Title: Zymomonas mobilis Glutamine cyclotransferase (ZMO1877)

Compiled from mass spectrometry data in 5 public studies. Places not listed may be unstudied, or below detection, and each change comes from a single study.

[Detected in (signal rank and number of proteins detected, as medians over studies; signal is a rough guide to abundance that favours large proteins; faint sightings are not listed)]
cultured cells [no. 1000 of 1500 (4 studies, 970 to 1100)]

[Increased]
cell pellets of Zymomonas mobilis ZM4 expressing Caulobacter crescentus glycosyl hydrolase GH3 | cellobiose-adapted growth vs glucose growth | 2.5x (n=3)
cell pellets of Zymomonas mobilis ZM4 expressing Caulobacter crescentus glycosyl hydrolase GH3 | sucrose-adapted growth vs glucose growth | 1.7x (n=3)
Zymomonas mobilis ZM4 cells grown in rich medium with glucose | aerobic vs anaerobic growth, rich medium, stationary phase | 1.9x (n=3)